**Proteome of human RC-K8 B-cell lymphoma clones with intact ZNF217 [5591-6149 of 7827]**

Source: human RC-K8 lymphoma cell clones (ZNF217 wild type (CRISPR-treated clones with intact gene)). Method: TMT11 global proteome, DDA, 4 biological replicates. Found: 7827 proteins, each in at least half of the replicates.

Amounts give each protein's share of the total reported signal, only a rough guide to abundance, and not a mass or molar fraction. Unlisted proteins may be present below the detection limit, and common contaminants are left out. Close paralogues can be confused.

gene	protein	amount (ppm)
PMM1	Phosphomannomutase 1	26
GATD1	Glutamine amidotransferase-like class 1 domain-containing protein 1	26
PDE8A	High affinity cAMP-specific and IBMX-insensitive 3',5'-cyclic phosphodiesterase 8A	26
LYSMD2	LysM and putative peptidoglycan-binding domain-containing protein 2	26
NAA38	N-alpha-acetyltransferase 38, NatC auxiliary subunit	26
ZBTB8OS	Protein archease	26
TDP2	Tyrosyl-DNA phosphodiesterase 2	25
SMN1	Survival motor neuron protein	25
IFRD2	Interferon-related developmental regulator 2	25
SLC9A7	Sodium/hydrogen exchanger 7	25
NFYA	Nuclear transcription factor Y subunit alpha	25
YIF1B	Protein YIF1B	25
ALG11	GDP-Man:Man(3)GlcNAc(2)-PP-Dol alpha-1,2-mannosyltransferase	25
JAGN1	Protein jagunal homolog 1	25
TICAM2/TMED7	TIR domain-containing adapter molecule 2	25
ZNF101	Zinc finger protein 101	25
MRPL18	Large ribosomal subunit protein uL18m	25
STX11	Syntaxin-11	25
RBMS1	RNA-binding motif, single-stranded-interacting protein 1	25
PAIP2	Polyadenylate-binding protein-interacting protein 2	25
MARCHF7	E3 ubiquitin-protein ligase MARCHF7	25
MBOAT7	Membrane-bound acylglycerophosphatidylinositol O-acyltransferase MBOAT7	25
TAF5L	TAF5-like RNA polymerase II p300/CBP-associated factor-associated factor 65 kDa subunit 5L	25
NR2C1	Nuclear receptor subfamily 2 group C member 1	25
STEAP3	Metalloreductase STEAP3	25
FMC1	Protein FMC1 homolog	25
PDF	Peptide deformylase, mitochondrial	25
TPK1	Thiamine pyrophosphokinase 1	25
BLOC1S1	Biogenesis of lysosome-related organelles complex 1 subunit 1	25
FBXO11	F-box only protein 11	25
TAPT1	Transmembrane anterior posterior transformation protein 1 homolog	25
SLC39A10	Zinc transporter ZIP10	25
UXT	Protein UXT	25
KATNAL1	Katanin p60 ATPase-containing subunit A-like 1	25
USP20	Ubiquitin carboxyl-terminal hydrolase 20	25
POP7	Ribonuclease P protein subunit p20	25
ARL6IP1	ADP-ribosylation factor-like protein 6-interacting protein 1	25
AMZ1	Archaemetzincin-1	25
ATG4A	Cysteine protease ATG4A	25
SLC30A7	Zinc transporter 7	25
USP38	Ubiquitin carboxyl-terminal hydrolase 38	25
CD80	T-lymphocyte activation antigen CD80	25
DIPK2A	Divergent protein kinase domain 2A	25
SNCAIP	Synphilin-1	25
KCNN4	Intermediate conductance calcium-activated potassium channel protein 4	25
NPM3	Nucleoplasmin-3	25
STXBP4	Syntaxin-binding protein 4	25
S100PBP	S100P-binding protein	25
LMAN2L	VIP36-like protein	25
C19orf47	Uncharacterized protein C19orf47	25
PLEKHA5	Pleckstrin homology domain-containing family A member 5	25
PATZ1	POZ-, AT hook-, and zinc finger-containing protein 1	25
ZBTB2	Zinc finger and BTB domain-containing protein 2	25
AAMDC	Mth938 domain-containing protein	25
MUTYH	Adenine DNA glycosylase	25
TBC1D17	TBC1 domain family member 17	25
TUBGCP5	Gamma-tubulin complex component 5	25
CEP295	Centrosomal protein of 295 kDa	25
MCRS1	Microspherule protein 1	25
NARS2	Asparaginyl-tRNA synthetase	24
USP32	Ubiquitin carboxyl-terminal hydrolase 32	24
HDAC5	Histone deacetylase 5	24
SMG5	Nonsense-mediated mRNA decay factor SMG5	24
NAA30	N-alpha-acetyltransferase 30	24
PPM1K	Protein phosphatase Mn(2+)-dependent 1K	24
DHDDS	Dehydrodolichyl diphosphate synthase complex subunit DHDDS	24
FASTKD3	FAST kinase domain-containing protein 3, mitochondrial	24
SEC61G	Protein transport protein Sec61 subunit gamma	24
HLA-DOA	HLA class II histocompatibility antigen, DO alpha chain	24
MAD2L1BP	MAD2L1-binding protein	24
FTSJ1	tRNA (cytidine(32)/guanosine(34)-2'-O)-methyltransferase	24
TCP11L1	T-complex protein 11-like protein 1	24
ZNF317	Zinc finger protein 317	24
NME7	Nucleoside diphosphate kinase homolog 7	24
DVL3	Segment polarity protein dishevelled homolog DVL-3	24
CEP85L	Centrosomal protein of 85 kDa-like	24
ALG9	Alpha-1,2-mannosyltransferase ALG9	24
CARD8	Caspase recruitment domain-containing protein 8	24
TCIRG1	V-type proton ATPase 116 kDa subunit a 3	24
LIMD2	LIM domain-containing protein 2	24
STX17	Syntaxin-17	24
SDHAF4	Succinate dehydrogenase assembly factor 4, mitochondrial	24
MAU2	MAU2 chromatid cohesion factor homolog	24
VPS26B	Vacuolar protein sorting-associated protein 26B	24
MED9	Mediator of RNA polymerase II transcription subunit 9	24
PCLO	Protein piccolo	24
CTSA	Lysosomal protective protein	24
FOXP1	Forkhead box protein P1	24
TAF1C	TATA box-binding protein-associated factor RNA polymerase I subunit C	24
TAGAP	T-cell activation Rho GTPase-activating protein	24
RTN3	Reticulon-3	24
CFAP97	Cilia- and flagella-associated protein 97	24
ZBTB43	Zinc finger and BTB domain-containing protein 43	24
TTC31	Tetratricopeptide repeat protein 31	24
CYRIA	CYFIP-related Rac1 interactor A	24
GNPTG	N-acetylglucosamine-1-phosphotransferase subunit gamma	24
UBE2E2	Ubiquitin-conjugating enzyme E2 E2	24
ZNF136	Zinc finger protein 136	24
CHMP6	Charged multivesicular body protein 6	24
MIGA2	Mitoguardin 2	24
MPHOSPH9	M-phase phosphoprotein 9	24
MCM9	DNA helicase MCM9	24
PCMTD1	Protein-L-isoaspartate O-methyltransferase domain-containing protein 1	24
ACOT8	Acyl-coenzyme A thioesterase 8	24
RBSN	Rabenosyn-5	24
R3HCC1L	Coiled-coil domain-containing protein R3HCC1L	24
BLOC1S3	Biogenesis of lysosome-related organelles complex 1 subunit 3	24
ATF7	Cyclic AMP-dependent transcription factor ATF-7	24
GNA12	Guanine nucleotide-binding protein subunit alpha-12	24
PDP2	[Pyruvate dehydrogenase [acetyl-transferring]]-phosphatase 2, mitochondrial	24
SMTN	Smoothelin	24
ZNHIT2	Zinc finger HIT domain-containing protein 2	24
ZCRB1	Zinc finger CCHC-type and RNA-binding motif-containing protein 1	24
TOR1B	Torsin-1B	24
SORBS2	Sorbin and SH3 domain-containing protein 2	24
ALDH1A1	Aldehyde dehydrogenase 1A1	24
MAP3K20	Mitogen-activated protein kinase kinase kinase 20	24
RGS1	Regulator of G-protein signaling 1	24
HCFC2	Host cell factor 2	24
SLC39A6	Zinc transporter ZIP6	24
ST3GAL2	CMP-N-acetylneuraminate-beta-galactosamide-alpha-2,3-sialyltransferase 2	24
RBFA	Putative ribosome-binding factor A, mitochondrial	24
CRADD	Death domain-containing protein CRADD	24
TIMP1	Metalloproteinase inhibitor 1	24
HLA-F	HLA class I histocompatibility antigen, alpha chain F	24
CIAO2A	Cytosolic iron-sulfur assembly component 2A	24
MLST8	Target of rapamycin complex subunit LST8	24
GRK5	G protein-coupled receptor kinase 5	24
SPATA20	Spermatogenesis-associated protein 20	24
SPRYD7	SPRY domain-containing protein 7	24
MON1A	Vacuolar fusion protein MON1 homolog A	24
TAB3	TGF-beta-activated kinase 1 and MAP3K7-binding protein 3	24
CPEB4	Cytoplasmic polyadenylation element-binding protein 4	24
SPATS2	Spermatogenesis-associated serine-rich protein 2	24
ABI2	Abl interactor 2	24
TM7SF3	Transmembrane 7 superfamily member 3	24
DNA2	DNA replication ATP-dependent helicase/nuclease DNA2	24
EXT2	Exostosin-2	24
HEXA	Beta-hexosaminidase subunit alpha	23
SMYD3	Histone-lysine N-methyltransferase SMYD3	23
FAM20B	Glycosaminoglycan xylosylkinase	23
TWNK	Twinkle mtDNA helicase	23
RFXANK	DNA-binding protein RFXANK	23
ZSCAN26	Zinc finger and SCAN domain-containing protein 26	23
ZGRF1	5'-3' DNA helicase ZGRF1	23
FSIP2	Fibrous sheath-interacting protein 2	23
UNG	Uracil-DNA glycosylase	23
ASCC1	Activating signal cointegrator 1 complex subunit 1	23
FNIP1	Folliculin-interacting protein 1	23
SIAH1	E3 ubiquitin-protein ligase SIAH1	23
BLOC1S2	Biogenesis of lysosome-related organelles complex 1 subunit 2	23
KIF7	Kinesin-like protein KIF7	23
SNRNP48	U11/U12 small nuclear ribonucleoprotein 48 kDa protein	23
TATDN2	3'-5' RNA nuclease TATDN2	23
DIP2A	Disco-interacting protein 2 homolog A	23
ANKRD35	Ankyrin repeat domain-containing protein 35	23
MKKS	Alternative protein MKKS	23
ARL2	ADP-ribosylation factor-like protein 2	23
DOCK4	Dedicator of cytokinesis protein 4	23
PRKAR2B	cAMP-dependent protein kinase type II-beta regulatory subunit	23
TTC39A	Tetratricopeptide repeat protein 39A	23
SMIM20	Small integral membrane protein 20	23
IFI30	Gamma-interferon-inducible lysosomal thiol reductase	23
ACYP2	Acylphosphatase-2	23
PHF1	PHD finger protein 1	23
MICOS13	MICOS complex subunit MIC13	23
ZDBF2	DBF4-type zinc finger-containing protein 2	23
R3HDM4	R3H domain-containing protein 4	23
FDX2	Ferredoxin-2, mitochondrial	23
B4GALT4	Beta-1,4-galactosyltransferase 4	23
LSM7	U6 snRNA-associated Sm-like protein LSm7	23
USP22	Ubiquitin carboxyl-terminal hydrolase 22	23
CHMP1B	Charged multivesicular body protein 1b	23
SLC35B3	Adenosine 3'-phospho 5'-phosphosulfate transporter 2	23
MTFMT	Methionyl-tRNA formyltransferase, mitochondrial	23
ZC3H10	Zinc finger CCCH domain-containing protein 10	23
SYVN1	E3 ubiquitin-protein ligase synoviolin	23
EYA3	Protein phosphatase EYA3	23
SH3PXD2B	SH3 and PX domain-containing protein 2B	23
PHKA1	Phosphorylase b kinase regulatory subunit alpha, skeletal muscle isoform	23
SIRT7	NAD-dependent protein deacetylase sirtuin-7	23
KCNMB1	Calcium-activated potassium channel subunit beta-1	23
CCHCR1	Coiled-coil alpha-helical rod protein 1	23
WDR54	WD repeat-containing protein 54	23
NUDT18	8-oxo-dGDP phosphatase NUDT18	23
GTDC1	tRNA-queuosine alpha-mannosyltransferase	23
CENATAC	Centrosomal AT-AC splicing factor	23
MAML2	Mastermind-like protein 2	23
HSP90AA5P	Putative heat shock protein HSP 90-alpha A5	23
MMS22L	Protein MMS22-like	23
COQ4	Ubiquinone biosynthesis protein COQ4 homolog, mitochondrial	23
SNUPN	Snurportin-1	23
MZT1	Mitotic-spindle organizing protein 1	23
HGFAC	Hepatocyte growth factor activator serine protease	23
OSTC	Oligosaccharyltransferase complex subunit OSTC	23
HABP4	Intracellular hyaluronan-binding protein 4	23
ASPH	Aspartyl/asparaginyl beta-hydroxylase	23
DOCK11	Dedicator of cytokinesis protein 11	23
TCF19	Transcription factor 19	23
FOXO1	Forkhead box protein O1	23
CASP1	Caspase-1	23
PIGH	Phosphatidylinositol N-acetylglucosaminyltransferase subunit H	23
CSNK1E	Casein kinase I isoform epsilon	23
MAN2B1	Lysosomal alpha-mannosidase	23
CENPT	Centromere protein T	23
PIAS3	E3 SUMO-protein ligase PIAS3	23
MAP3K1	Mitogen-activated protein kinase kinase kinase 1	23
SLC7A6	Y+L amino acid transporter 2	23
EI24	Etoposide-induced protein 2.4 homolog	23
NFYB	Nuclear transcription factor Y subunit beta	23
RNF6	E3 ubiquitin-protein ligase RNF6	23
ASB6	Ankyrin repeat and SOCS box protein 6	23
TMCO1	Calcium load-activated calcium channel	23
RFX3	Transcription factor RFX3	23
IKZF5	Zinc finger protein Pegasus	23
CCDC69	Coiled-coil domain-containing protein 69	23
SMPD1	Sphingomyelin phosphodiesterase	23
HAGHL	Hydroxyacylglutathione hydrolase-like protein	23
HMGXB3	HMG domain-containing protein 3	22
AUH	Methylglutaconyl-CoA hydratase, mitochondrial	22
LMF2	Lipase maturation factor 2	22
FGF2	Fibroblast growth factor 2	22
RAVER2	Ribonucleoprotein PTB-binding 2	22
MRNIP	MRN complex-interacting protein	22
TGFBR1	TGF-beta receptor type-1	22
KCT2	Keratinocyte-associated transmembrane protein 2	22
SUV39H1	Histone-lysine N-methyltransferase SUV39H1	22
TRIM41	E3 ubiquitin-protein ligase TRIM41	22
TRIT1	tRNA dimethylallyltransferase	22
SLC25A15	Mitochondrial ornithine transporter 1	22
CLDND1	Claudin domain-containing protein 1	22
FOXN3	Forkhead box protein N3	22
PIEZO1	Piezo-type mechanosensitive ion channel component 1	22
ZNF408	Zinc finger protein 408	22
LDAH	Lipid droplet-associated hydrolase	22
LSM8	U6 snRNA-associated Sm-like protein LSm8	22
SLC15A4	Solute carrier family 15 member 4	22
ZFAND5	AN1-type zinc finger protein 5	22
PCYOX1L	Prenylcysteine oxidase 1-like	22
CMIP	C-Maf-inducing protein	22
UPRT	Uracil phosphoribosyltransferase homolog	22
KLF16	Krueppel-like factor 16	22
TPRN	Taperin	22
RNF8	E3 ubiquitin-protein ligase RNF8	22
TANGO2	Transport and Golgi organization protein 2 homolog	22
PLEKHO1	Pleckstrin homology domain-containing family O member 1	22
PAG1	Phosphoprotein associated with glycosphingolipid-enriched microdomains 1	22
RNF121/RNF175	E3 ubiquitin ligase RNF121	22
DENND1C	DENN domain-containing protein 1C	22
GTF3C6	General transcription factor 3C polypeptide 6	22
ABHD18	Protein ABHD18	22
CDC34	Ubiquitin-conjugating enzyme E2 R1	22
MTSS1	Protein MTSS 1	22
ZNF852	Zinc finger protein 852	22
EMC4	ER membrane protein complex subunit 4	22
TP73	Tumor protein p73	22
UQCC1	Ubiquinol-cytochrome c reductase complex assembly factor 1	22
RFWD3	E3 ubiquitin-protein ligase RFWD3	22
UBE2E1	Ubiquitin-conjugating enzyme E2 E1	22
IL1R2	Interleukin-1 receptor type 2	22
EIF4EBP1	Eukaryotic translation initiation factor 4E-binding protein 1	22
BNIP2	BCL2/adenovirus E1B 19 kDa protein-interacting protein 2	22
ATP13A3	Polyamine-transporting ATPase 13A3	22
BHLHA15	Class A basic helix-loop-helix protein 15	22
KCNQ5	Potassium voltage-gated channel subfamily KQT member 5	22
NUDT15	Nucleotide triphosphate diphosphatase NUDT15	22
STX3	Syntaxin-3	22
TMOD2	Tropomodulin-2	22
MBTPS1	Membrane-bound transcription factor site-1 protease	22
ARMH3	Armadillo-like helical domain-containing protein 3	22
FCRLA	Fc receptor-like A	22
PSMG4	Proteasome assembly chaperone 4	22
TATDN3	Deoxyribonuclease TATDN3	22
KDM5D	Lysine-specific demethylase 5D	22
TBC1D20	TBC1 domain family member 20	22
BIN3	Bridging integrator 3	22
MTG1	Mitochondrial ribosome-associated GTPase 1	22
DLG5	Disks large homolog 5	22
PALM	Paralemmin-1	22
OSBPL7	Oxysterol-binding protein-related protein 7	22
USP30	Ubiquitin carboxyl-terminal hydrolase 30	22
PRELID1	PRELI domain-containing protein 1, mitochondrial	22
SNTB2	Beta-2-syntrophin	21
CCDC32	Coiled-coil domain-containing protein 32	21
PCBD2	Pterin-4-alpha-carbinolamine dehydratase 2	21
GTF2H5	General transcription factor IIH subunit 5	21
ENPP4	Bis(5'-adenosyl)-triphosphatase ENPP4	21
RPS6KA5	Ribosomal protein S6 kinase alpha-5	21
SIKE1	Suppressor of IKBKE 1	21
MPDU1	Mannose-P-dolichol utilization defect 1 protein	21
ZNF184	Zinc finger protein 184	21
FIZ1	Flt3-interacting zinc finger protein 1	21
KANSL2	KAT8 regulatory NSL complex subunit 2	21
CASP9	Caspase-9	21
SNX17	Sorting nexin-17	21
SLX4	Structure-specific endonuclease subunit SLX4	21
NME3	Nucleoside diphosphate kinase 3	21
TRAPPC5	Trafficking protein particle complex subunit 5	21
ZNF414	Zinc finger protein 414	21
LENG1	Leukocyte receptor cluster member 1	21
FBXO45	F-box/SPRY domain-containing protein 1	21
PTMS	Parathymosin	21
AGA	N(4)-(beta-N-acetylglucosaminyl)-L-asparaginase	21
GTF2H4	General transcription factor IIH subunit 4	21
PLA2G15	Lysosomal phospholipase A and acyltransferase	21
PGGT1B	Geranylgeranyl transferase type-1 subunit beta	21
GTPBP8	GTP-binding protein 8	21
FANCA	Fanconi anemia group A protein	21
CDK10	Cyclin-dependent kinase 10	21
NBEAL1	Neurobeachin-like protein 1	21
TGS1	Trimethylguanosine synthase	21
NLRX1	NLR family member X1	21
FBXL4	F-box/LRR-repeat protein 4	21
MAPK11	Mitogen-activated protein kinase 11	21
CDC25C	M-phase inducer phosphatase 3	21
DNMT3A	DNA (cytosine-5)-methyltransferase 3A	21
UBIAD1	UbiA prenyltransferase domain-containing protein 1	21
UBE2J2	Ubiquitin-conjugating enzyme E2 J2	21
ADAM9	Disintegrin and metalloproteinase domain-containing protein 9	21
THEMIS	Protein THEMIS	21
SLC33A1	Acetyl-coenzyme A transporter 1	21
ZNF691	Zinc finger protein 691	21
H0Y980	Uncharacterized protein	21
INO80D	INO80 complex subunit D	21
HEMK2	Methyltransferase HEMK2	21
RNF2	E3 ubiquitin-protein ligase RING2	21
XPA	DNA repair protein complementing XP-A cells	21
SOX4	Transcription factor SOX-4	21
MPZL1	Myelin protein zero-like protein 1	21
MFGE8	Lactadherin	21
RPS27	Small ribosomal subunit protein eS27	21
PTRH1	Peptidyl-tRNA hydrolase	21
ONECUT2	One cut domain family member 2	21
ESRRA	Steroid hormone receptor ERR1	21
PHF11	PHD finger protein 11	21
COP1	E3 ubiquitin-protein ligase COP1	21
ATXN7	Ataxin-7	21
DAPP1	Dual adapter for phosphotyrosine and 3-phosphotyrosine and 3-phosphoinositide	21
ELAPOR2	Endosome/lysosome-associated apoptosis and autophagy regulator family member 2	21
ZDHHC3	Palmitoyltransferase ZDHHC3	21
RBM38/RBM24	RNA-binding protein 38	21
STYX	Serine/threonine/tyrosine-interacting protein	20
PAX9/PAX1	Paired box protein Pax-9	20
CPLX1	Complexin-1	20
ALKBH7	Alpha-ketoglutarate-dependent dioxygenase alkB homolog 7, mitochondrial	20
NOCT	Nocturnin	20
PPP1R13B	Apoptosis-stimulating of p53 protein 1	20
PANX1	Pannexin-1	20
ZNF423	Zinc finger protein 423	20
BLK	Tyrosine-protein kinase Blk	20
SRF	Serum response factor	20
NTHL1	Endonuclease III-like protein 1	20
LYRM4	LYR motif-containing protein 4	20
ELOVL4	Very long chain fatty acid elongase 4	20
MRM2	rRNA methyltransferase 2, mitochondrial	20
PIGN	GPI ethanolamine phosphate transferase 1	20
WASF1	Actin-binding protein WASF1	20
ZNF7	Zinc finger protein 7	20
ZBTB7A	Zinc finger and BTB domain-containing protein 7A	20
TERF1	Telomeric repeat-binding factor 1	20
DPY19L1	Dpy-19 like C-mannosyltransferase 1	20
BLOC1S4	Biogenesis of lysosome-related organelles complex 1 subunit 4	20
XYLB	Xylulose kinase	20
SDHAF3	Succinate dehydrogenase assembly factor 3, mitochondrial	20
ZNF107	Zinc finger protein 107	20
POLI	DNA polymerase iota	20
SIGLEC10	Sialic acid-binding Ig-like lectin 10	20
PSMG3	Proteasome assembly chaperone 3	20
MLLT1	Protein ENL	20
GRAMD1A	Protein Aster-A	20
MIS12	Protein MIS12 homolog	20
NECTIN1	Nectin-1	20
COA5	Cytochrome c oxidase assembly factor 5	20
HID1	Protein HID1	20
SHB	SH2 domain-containing adapter protein B	20
TRAPPC4	Trafficking protein particle complex subunit 4	20
DCAF15	DDB1- and CUL4-associated factor 15	20
NMI	N-myc-interactor	20
ARHGEF3	Rho guanine nucleotide exchange factor 3	20
KDM4D	Lysine-specific demethylase 4D	20
PACS2	Phosphofurin acidic cluster sorting protein 2	20
OSTM1	Osteopetrosis-associated transmembrane protein 1	20
WDR83	WD repeat domain-containing protein 83	20
CRYL1	Lambda-crystallin homolog	20
ZBTB9	Zinc finger and BTB domain-containing protein 9	20
RPP40	Ribonuclease P protein subunit p40	20
ELL3	RNA polymerase II elongation factor ELL3	20
GPSM1	G-protein-signaling modulator 1	20
MSL3	MSL complex subunit 3	20
SYNGR2	Synaptogyrin-2	20
NFKBIL1	NF-kappa-B inhibitor-like protein 1	20
USP12	Ubiquitin carboxyl-terminal hydrolase 12	20
MED30	Mediator of RNA polymerase II transcription subunit 30	20
MRPL14	Large ribosomal subunit protein uL14m	20
RNASEH1	Ribonuclease H1	20
KXD1	KxDL motif-containing protein 1	20
VAT1	Synaptic vesicle membrane protein VAT-1 homolog	20
SPPL2A	Signal peptide peptidase-like 2A	20
ZNF710	Zinc finger protein 710	20
THEM6	Protein THEM6	20
HUS1	Checkpoint protein HUS1	20
HEXIM2	Protein HEXIM2	20
TFE3	Transcription factor E3	20
TAOK1	Serine/threonine-protein kinase TAO1	20
ARL13B	ADP-ribosylation factor-like protein 13B	20
SYT11	Synaptotagmin-11	20
MSL2	E3 ubiquitin-protein ligase MSL2	20
TMEM126B	Complex I assembly factor TMEM126B, mitochondrial	19
ZNF865	Zinc finger protein 865	19
PTBP2	Polypyrimidine tract-binding protein 2	19
EPC1	Enhancer of polycomb homolog 1	19
TPCN1	Two pore channel protein 1	19
MDFIC	MyoD family inhibitor domain-containing protein	19
EFNB1	Ephrin-B1	19
SLC16A3	Monocarboxylate transporter 4	19
SENP8	Sentrin-specific protease 8	19
TOMM5	Mitochondrial import receptor subunit TOM5 homolog	19
ADIPOR1	Adiponectin receptor protein 1	19
TYW3	tRNA wybutosine-synthesizing protein 3 homolog	19
ZRANB3	DNA annealing helicase and endonuclease ZRANB3	19
MLLT6	Protein AF-17	19
OPA3	Optic atrophy 3 protein	19
CRTC3	CREB-regulated transcription coactivator 3	19
MOB3A	MOB kinase activator 3A	19
HENMT1	Small RNA 2'-O-methyltransferase	19
GDPD1	Lysophospholipase D GDPD1	19
ZNF397	Zinc finger protein 397	19
PDLIM7	PDZ and LIM domain protein 7	19
NHEJ1	Non-homologous end-joining factor 1	19
LAPTM5	Lysosomal-associated transmembrane protein 5	19
PGS1	CDP-diacylglycerol--glycerol-3-phosphate 3-phosphatidyltransferase, mitochondrial	19
REV3L	DNA polymerase zeta catalytic subunit	19
PHLDB2	Pleckstrin homology-like domain family B member 2	19
KCTD5	BTB/POZ domain-containing protein KCTD5	19
RNF34	E3 ubiquitin-protein ligase RNF34	19
CCDC61	Centrosomal protein CCDC61	19
TMEM115	Transmembrane protein 115	19
PARD6B	Partitioning defective 6 homolog beta	19
RALB	Ras-related protein Ral-B	19
BCDIN3D	RNA 5'-monophosphate methyltransferase	19
WDR73	Integrator complex assembly factor WDR73	19
SLX4IP	Protein SLX4IP	19
VMA12	Vacuolar ATPase assembly protein VMA12	19
PRKACB	cAMP-dependent protein kinase catalytic subunit beta	19
TMEM33	Transmembrane protein 33	19
ANXA8L1/ANXA8	Annexin A8-like protein 1	19
CCSER2	Serine-rich coiled-coil domain-containing protein 2	19
TRIM9	E3 ubiquitin-protein ligase TRIM9	19
PLSCR3	Phospholipid scramblase 3	19
ZNF124	Zinc finger protein 124	19
FLVCR1	Choline/ethanolamine transporter FLVCR1	19
P4HTM	Transmembrane prolyl 4-hydroxylase	19
MAP2	Microtubule-associated protein 2	19
NAT14	Probable N-acetyltransferase 14	19
AMMECR1	Nuclear protein AMMECR1	19
RPS4Y2	Small ribosomal subunit protein eS4, Y isoform 2	19
MOB2	MOB kinase activator 2	19
FAM241A	Uncharacterized protein FAM241A	19
SCO2	Protein SCO2 homolog, mitochondrial	19
HIGD1A	HIG1 domain family member 1A, mitochondrial	19
RNF41	E3 ubiquitin-protein ligase NRDP1	19
PRCP	Lysosomal Pro-X carboxypeptidase	19
DDX60	Probable ATP-dependent RNA helicase DDX60	19
NUCKS1	Nuclear ubiquitous casein and cyclin-dependent kinase substrate 1	19
CD86	T-lymphocyte activation antigen CD86	19
RAB8B	Ras-related protein Rab-8B	19
MRPL21	Large ribosomal subunit protein bL21m	19
DHX58	ATP-dependent RNA helicase DHX58	19
ZNF335	Zinc finger protein 335	19
APOBEC3C	DNA dC->dU-editing enzyme APOBEC-3C	19
LIN9	Protein lin-9 homolog	19
ZDHHC20	Palmitoyltransferase ZDHHC20	19
VGLL4	Transcription cofactor vestigial-like protein 4	19
PLD2	Phospholipase D2	19
OXLD1	Oxidoreductase-like domain-containing protein 1	19
SETDB2	Histone-lysine N-methyltransferase SETDB2	19
TRIM34	E3 ubiquitin-protein ligase TRIM34	19
RAD51C	DNA repair protein RAD51 homolog 3	19
TIMM23/TIMM23B	Mitochondrial import inner membrane translocase subunit Tim23	19
CRACR2A	EF-hand calcium-binding domain-containing protein 4B	19
RNF168	E3 ubiquitin-protein ligase RNF168	19
TUBD1	Tubulin delta chain	19
POLR2H	DNA-directed RNA polymerases I, II, and III subunit RPABC3	19
PFKFB3	6-phosphofructo-2-kinase/fructose-2,6-bisphosphatase 3	19
METTL17	Ribosome assembly protein METTL17, mitochondrial	19
SURF4	Surfeit locus protein 4	19
SYN1	Synapsin-1	19
RALGPS2	Ras-specific guanine nucleotide-releasing factor RalGPS2	19
SLF2	SMC5-SMC6 complex localization factor protein 2	19
RPS6KA4	Ribosomal protein S6 kinase alpha-4	18
CRTC1	CREB-regulated transcription coactivator 1	18
TMEM59	Transmembrane protein 59	18
SPATA18	Mitochondria-eating protein	18
SUPT3H	Transcription initiation protein SPT3 homolog	18
DPP8	Dipeptidyl peptidase 8	18
ZFAND2B	AN1-type zinc finger protein 2B	18
RSAD1	Radical S-adenosyl methionine domain-containing protein 1, mitochondrial	18
CKS1B	Cyclin-dependent kinases regulatory subunit 1	18
PIP5K1A	Phosphatidylinositol 4-phosphate 5-kinase type-1 alpha	18
CDC42SE1	CDC42 small effector protein 1	18
PCBD1	Pterin-4-alpha-carbinolamine dehydratase	18
MAN2C1	Alpha-mannosidase 2C1	18
IFNGR1	Interferon gamma receptor 1	18
ZNF3	Zinc finger protein 3	18
CRBN	Protein cereblon	18
ZNF16	Zinc finger protein 16	18
WIPI1	WD repeat domain phosphoinositide-interacting protein 1	18
ATXN1L	Ataxin-1-like	18
MAP1A	Microtubule-associated protein 1A	18
GEMIN7	Gem-associated protein 7	18
PXDC1	PX domain-containing protein 1	18
ZNF706	Zinc finger protein 706	18
TBC1D12	TBC1 domain family member 12	18
MTX3	Metaxin-3	18
POLR1H	DNA-directed RNA polymerase I subunit RPA12	18
CARD19	Caspase recruitment domain-containing protein 19	18
WDR41	WD repeat-containing protein 41	18
MCL1	Induced myeloid leukemia cell differentiation protein Mcl-1	18
TIMM29	Mitochondrial import inner membrane translocase subunit Tim29	18
CBX2	Chromobox protein homolog 2	18
ENOX2	Ecto-NOX disulfide-thiol exchanger 2	18
RAB43	Ras-related protein Rab-43	18
CPEB2	Cytoplasmic polyadenylation element-binding protein 2	18
AGPAT5	1-acyl-sn-glycerol-3-phosphate acyltransferase epsilon	18
ISCA1	Iron-sulfur cluster assembly 1 homolog, mitochondrial	18
ZNF814	Zinc finger protein 814	18
PCGF1	Polycomb group RING finger protein 1	18
TMEM245	Transmembrane protein 245	18
TMEM102	Transmembrane protein 102	18
CCNT2	Cyclin-T2	18
LDB1	LIM domain-binding protein 1	18
RBX1	E3 ubiquitin-protein ligase RBX1	18
EIF1AY	Eukaryotic translation initiation factor 1A, Y-chromosomal	18
LDLRAP1	Low density lipoprotein receptor adapter protein 1	18
ZNF672	Zinc finger protein 672	18
EVI5L	EVI5-like protein	18
HSD17B7	3-keto-steroid reductase/17-beta-hydroxysteroid dehydrogenase 7	18
CCNDBP1	Cyclin-D1-binding protein 1	18
HSPA2	Heat shock-related 70 kDa protein 2	18
CNNM3	Metal transporter CNNM3	18
MBP	Myelin basic protein	18
TIMM17A	Mitochondrial import inner membrane translocase subunit Tim17-A	18
TMCO4	Transmembrane and coiled-coil domain-containing protein 4	18
SLC25A25	Mitochondrial adenyl nucleotide antiporter SLC25A25	18
MED11	Mediator of RNA polymerase II transcription subunit 11	18
LTO1	Protein LTO1 homolog	18
TMEM62	Transmembrane protein 62	18
SIRT6	NAD-dependent protein deacylase sirtuin-6	18
TSPAN4	Tetraspanin-4	18
ZNF277	Zinc finger protein 277	18
TRAK1	Trafficking kinesin-binding protein 1	18
PRR3	Proline-rich protein 3	18
DCAKD	Dephospho-CoA kinase domain-containing protein	18
EIF4EBP2	Eukaryotic translation initiation factor 4E-binding protein 2	18
POSTN	Periostin	18
DERPC	Decreased expression in renal and prostate cancer protein	18
CORO1B	Coronin-1B	18
GPN3	GPN-loop GTPase 3	18
NANP	N-acylneuraminate-9-phosphatase	18